**beta-Alanine (entries 1 to 234 of 469)**

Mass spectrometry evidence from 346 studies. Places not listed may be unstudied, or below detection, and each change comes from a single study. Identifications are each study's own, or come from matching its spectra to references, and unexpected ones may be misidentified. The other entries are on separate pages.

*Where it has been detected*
  blood plasma (Homo sapiens) — 33 studies
  liver (Mus musculus) — 22 studies
  blood serum (Mus musculus) — 17 studies
  blood serum (Homo sapiens) — 15 studies
  feces (Homo sapiens) — 11 studies
  blood plasma (Mus musculus) — 11 studies
  heart (Mus musculus) — 9 studies
  urine (Homo sapiens) — 8 studies
  gastrocnemius muscle (Mus musculus) — 8 studies
  K562 cells (Homo sapiens) — 7 studies
  kidney (Mus musculus) — 6 studies
  feces (Mus musculus) — 6 studies
  cecal contents (Mus musculus) — 6 studies
  liver (Rattus norvegicus) — 6 studies
  cerebrospinal fluid (Homo sapiens) — 5 studies
  MDA-MB-231 cells (Homo sapiens) — 5 studies
  brain (Mus musculus) — 5 studies
  left ventricle (Homo sapiens) — 4 studies
  lung (Mus musculus) — 4 studies
  skeletal muscle (Mus musculus) — 4 studies
  urine (Mus musculus) — 4 studies
  feces (microbial community with Homo sapiens) — 4 studies
  skeletal muscle (Bos taurus) — 3 studies
  cultured cells (Escherichia coli) — 3 studies
  liver (Homo sapiens) — 3 studies
  leaf (Lactuca sativa) — 3 studies
  bone marrow-derived macrophages (Mus musculus) — 3 studies
  shoot (Arabidopsis thaliana) — 2 studies
  leaf (Arabidopsis thaliana) — 2 studies
  head (Drosophila melanogaster) — 2 studies
  breast cancer cell lines (Homo sapiens) — 2 studies
  kidney cancer cell lines (Homo sapiens) — 2 studies
  liver cancer cell lines (Homo sapiens) — 2 studies
  prostate cancer cell lines (Homo sapiens) — 2 studies
  MDA-MB-468 cells (Homo sapiens) — 2 studies
  saliva (Homo sapiens) — 2 studies
  PC-3 cells (Homo sapiens) — 2 studies
  multiple myeloma cells (Homo sapiens) — 2 studies
  right ventricle (Homo sapiens) — 2 studies
  HEK293T cells (Homo sapiens) — 2 studies
  HEK293 cells (Homo sapiens) — 2 studies
  embryo (Hordeum vulgare) — 2 studies
  soleus muscle (Mus musculus) — 2 studies
  blood (Mus musculus) — 2 studies
  brown adipose tissue (Mus musculus) — 2 studies
  CD4+ T cells (Mus musculus) — 2 studies
  cecum (Mus musculus) — 2 studies
  cerebral cortex (Mus musculus) — 2 studies
  microglia (Mus musculus) — 2 studies
  retina (Mus musculus) — 2 studies
  colon contents (Mus musculus) — 2 studies
  hippocampus (Rattus norvegicus) — 2 studies
  blood plasma (Rattus norvegicus) — 2 studies
  heart (Rattus norvegicus) — 2 studies
  leaf (Zea mays) — 2 studies
  cultured cells (Acinetobacter johnsonii) — 1 study
  cultured cells (Acinetobacter radioresistens) — 1 study
  edible part (Allium cepa) — 1 study
  bulb (Allium sativum) — 1 study
  whole body (Apis mellifera) — 1 study
  seedling (Arabidopsis thaliana) — 1 study
  seedling shoots (Arabidopsis thaliana) — 1 study
  inflorescence (Arabidopsis thaliana) — 1 study
  root (Arabidopsis thaliana) — 1 study
  cultured cells (Auxenochlorella protothecoides) — 1 study
  edible part (Beta vulgaris) — 1 study
  blood serum (Bos taurus) — 1 study
  blood plasma (Bos taurus) — 1 study
  uterine fluid (Bos taurus) — 1 study
  hypocotyl explant (Brassica napus) — 1 study
  cultured cells (Breviolum minutum) — 1 study
  whole animal (Caenorhabditis elegans) — 1 study
  cultured cells (Candida albicans) — 1 study
  duodenum (Canis lupus familiaris) — 1 study
  ileum (Canis lupus familiaris) — 1 study
  colon (Canis lupus familiaris) — 1 study
  rectum (Canis lupus familiaris) — 1 study
  biceps femoris muscle (Canis lupus familiaris) — 1 study
  long digital extensor muscle (Canis lupus familiaris) — 1 study
  MDCK cells (Canis lupus familiaris) — 1 study
  blood plasma (Capra hircus) — 1 study
  milk (Capra hircus) — 1 study
  edible part (Capsicum annuum) — 1 study
  whole larvae (Centroptilum triangulifer) — 1 study
  edible part (Cicer arietinum) — 1 study
  embryo (Danio rerio) — 1 study
  whole body (Drosophila melanogaster) — 1 study
  cultured cells (Eggerthella lenta) — 1 study
  feces (Felis catus) — 1 study
  edible part (Fragaria x ananassa) — 1 study
  fruit (Fragaria x ananassa) — 1 study
  cultured cells (Fusobacterium nucleatum) — 1 study
  edible part (Glycine max) — 1 study
  latex (Hevea brasiliensis) — 1 study
  autonomic ganglia cancer cell lines (Homo sapiens) — 1 study
  biliary tract cancer cell lines (Homo sapiens) — 1 study
  bone cancer cell lines (Homo sapiens) — 1 study
  central nervous system cancer cell lines (Homo sapiens) — 1 study
  endometrium cancer cell lines (Homo sapiens) — 1 study
  haematopoietic and lymphoid cancer cell lines (Homo sapiens) — 1 study
  large intestine cancer cell lines (Homo sapiens) — 1 study
  lung cancer cell lines (Homo sapiens) — 1 study
  esophagus cancer cell lines (Homo sapiens) — 1 study
  ovary cancer cell lines (Homo sapiens) — 1 study
  pancreas cancer cell lines (Homo sapiens) — 1 study
  pleura cancer cell lines (Homo sapiens) — 1 study
  salivary gland cancer cell lines (Homo sapiens) — 1 study
  skin cancer cell lines (Homo sapiens) — 1 study
  soft tissue cancer cell lines (Homo sapiens) — 1 study
  stomach cancer cell lines (Homo sapiens) — 1 study
  thyroid cancer cells (Homo sapiens) — 1 study
  upper aerodigestive tract cancer cell lines (Homo sapiens) — 1 study
  urinary tract cancer cells (Homo sapiens) — 1 study
  scalp (Homo sapiens) — 1 study
  melanoma cells (Homo sapiens) — 1 study
  induced neurons (Homo sapiens) — 1 study
  bone marrow plasma (Homo sapiens) — 1 study
  skeletal muscle (Homo sapiens) — 1 study
  HepG2 cells (Homo sapiens) — 1 study
  AML cell lines (Homo sapiens) — 1 study
  B-cell ALL cell lines (Homo sapiens) — 1 study
  B-cell lymphoma cell lines (Homo sapiens) — 1 study
  CML cell lines (Homo sapiens) — 1 study
  Ewing sarcoma cell lines (Homo sapiens) — 1 study
  T-cell ALL cell lines (Homo sapiens) — 1 study
  T-cell lymphoma cell lines (Homo sapiens) — 1 study
  bile duct cancer cell lines (Homo sapiens) — 1 study
  chondrosarcoma cell lines (Homo sapiens) — 1 study
  colorectal cancer cell lines (Homo sapiens) — 1 study
  endometrial cancer cell lines (Homo sapiens) — 1 study
  esophageal cancer cell lines (Homo sapiens) — 1 study
  glioma cells (Homo sapiens) — 1 study
  other leukemia cell lines (Homo sapiens) — 1 study
  Burkitt lymphoma cell lines (Homo sapiens) — 1 study
  diffuse large B-cell lymphoma cell lines (Homo sapiens) — 1 study
  Hodgkin lymphoma cell lines (Homo sapiens) — 1 study
  medulloblastoma cell lines (Homo sapiens) — 1 study
  melanoma cell lines (Homo sapiens) — 1 study
  neuroblastoma cell lines (Homo sapiens) — 1 study
  osteosarcoma cell lines (Homo sapiens) — 1 study
  ovarian cancer cell lines (Homo sapiens) — 1 study
  pancreatic cancer cell lines (Homo sapiens) — 1 study
  skin fibroblasts (Homo sapiens) — 1 study
  foreskin (Homo sapiens) — 1 study
  breast milk (Homo sapiens) — 1 study
  blood serum (Homo sapiens with Plasmodium falciparum) — 1 study
  feces (Homo sapiens with microbial community) — 1 study
  melanoma xenograft tumor (Homo sapiens with Mus musculus) — 1 study
  HK-2 cells (Homo sapiens) — 1 study
  786-O cells (Homo sapiens) — 1 study
  786-M1A cells (Homo sapiens) — 1 study
  786-M2A cells (Homo sapiens) — 1 study
  blood (Homo sapiens) — 1 study
  neutrophils (Homo sapiens) — 1 study
  thyroid (Homo sapiens) — 1 study
  hPSC-derived Schwann cells (Homo sapiens) — 1 study
  fallopian tube epithelial cells (Homo sapiens) — 1 study
  ovarian cancer cells (Homo sapiens) — 1 study
  BIN-67 cells (Homo sapiens) — 1 study
  cerebellum (Homo sapiens) — 1 study
  inferior temporal gyrus (Homo sapiens) — 1 study
  ICC21 cells (Homo sapiens) — 1 study
  peripheral blood mononuclear cells (Homo sapiens) — 1 study
  tumor-associated myeloid cells (Homo sapiens) — 1 study
  colorectal cancer cells (Homo sapiens) — 1 study
  esophagus (Homo sapiens) — 1 study
  red blood cells (Homo sapiens) — 1 study
  KURAMOCHI cells (Homo sapiens) — 1 study
  xenograft tumor (Homo sapiens with Mus musculus) — 1 study
  JHOC-5 cells (Homo sapiens) — 1 study
  skin-derived cells (Homo sapiens) — 1 study
  CAL-120 cells (Homo sapiens) — 1 study
  HCC1806 cells (Homo sapiens) — 1 study
  Hs 578T cells (Homo sapiens) — 1 study
  SUM159PT cells (Homo sapiens) — 1 study
  BT-474 cells (Homo sapiens) — 1 study
  pulmonary artery smooth muscle cells (Homo sapiens) — 1 study
  lymphoblastoid cells (Homo sapiens) — 1 study
  lung tumor (Homo sapiens) — 1 study
  T cells (Homo sapiens) — 1 study
  SEM cells (Homo sapiens) — 1 study
  IMR-90 cells (Homo sapiens) — 1 study
  clear cell renal cell carcinoma (Homo sapiens) — 1 study
  kidney (Homo sapiens) — 1 study
  right atrium (Homo sapiens) — 1 study
  lymphoblastoid cell lines (Homo sapiens) — 1 study
  neural progenitor cells (Homo sapiens) — 1 study
  iPSC-derived neural progenitor cells (Homo sapiens) — 1 study
  143B cells (Homo sapiens) — 1 study
  143B cells (Homo sapiens with Saccharomyces cerevisiae) — 1 study
  shoot (Hordeum vulgare) — 1 study
  edible part (Lactuca sativa) — 1 study
  blood plasma (Macaca mulatta) — 1 study
  edible part (Malus domestica) — 1 study
  fruit (Malus domestica) — 1 study
  pupa (Megachile rotundata) — 1 study
  brain (Mesocricetus auratus) — 1 study
  cecal contents (Mesocricetus auratus) — 1 study
  juvenile (Metacarcinus magister) — 1 study
  blood plasma (Mirounga angustirostris) — 1 study
  cultured cells (Mortierella alpina) — 1 study
  gut (Mus musculus) — 1 study
  hindbrain (Mus musculus) — 1 study
  feces (Mus musculus with Bacteroides acidifaciens) — 1 study
  feces (Mus musculus with Clostridia) — 1 study
  feces (Mus musculus with Escherichia coli) — 1 study
  hypothalamus (Mus musculus) — 1 study
  nucleus accumbens (Mus musculus) — 1 study
  cecal contents (Mus musculus with Clostridioides difficile) — 1 study
  blood serum (Mus musculus with Pseudomonas aeruginosa) — 1 study
  tumor interstitial fluid (Mus musculus) — 1 study
  C2C12 myoblasts (Mus musculus) — 1 study
  small intestine contents (Mus musculus) — 1 study
  anterior cortex (Mus musculus) — 1 study
  cecal contents (Mus musculus with Clostridium sporogenes) — 1 study
  feces (Mus musculus with Clostridium sporogenes) — 1 study
  cecal contents (Mus musculus with Bacteroides thetaiotaomicron with Clostridium sporogenes with Escherichia coli) — 1 study
  cecal contents (Mus musculus with Bacteroides thetaiotaomicron with Clostridium sporogenes with Escherichia coli with Clostridioides difficile) — 1 study
  urine (Mus musculus with Bacteroides thetaiotaomicron with Collinsella aerofaciens with Eubacterium rectale with Parabacteroides distasonis with Edwardsiella tarda) — 1 study
  urine (Mus musculus with Bacteroides thetaiotaomicron) — 1 study
  urine (Mus musculus with Anaerostipes sp.) — 1 study
  urine (Mus musculus with Citrobacter portucalensis) — 1 study
  cecum (Mus musculus with Escherichia coli) — 1 study
  AML12 cells (Mus musculus) — 1 study
  cecum (Mus musculus with microbial community) — 1 study
  intestinal epithelial cells (Mus musculus) — 1 study
  Fh1fl/fl cells (Mus musculus) — 1 study
  Fh1-/- cells (Mus musculus) — 1 study
  kidney epithelial cells (Mus musculus) — 1 study
  heart ventricle (Mus musculus) — 1 study
  subcutaneous adipose tissue (Mus musculus) — 1 study
  mesenchymal stem cells (Mus musculus) — 1 study
  spleen B cells (Mus musculus) — 1 study
  lung airways (Mus musculus) — 1 study